**orf19.13678 (NEDD8-activating enzyme E1 regulatory subunit), Candida albicans [A0A1D8PN68]**

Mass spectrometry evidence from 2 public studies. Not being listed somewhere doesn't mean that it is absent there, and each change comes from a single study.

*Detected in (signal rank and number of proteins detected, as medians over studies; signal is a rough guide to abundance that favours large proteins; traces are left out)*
  cultured cells [#2300 of 3300 (1 study)]
  bone marrow-derived macrophages (Mus musculus with Candida albicans) [#4600 of 9300 (1 study)]

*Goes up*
  Lee medium vs YNB minimal medium — Candida albicans SC5314 cells — 3.2x (n=4)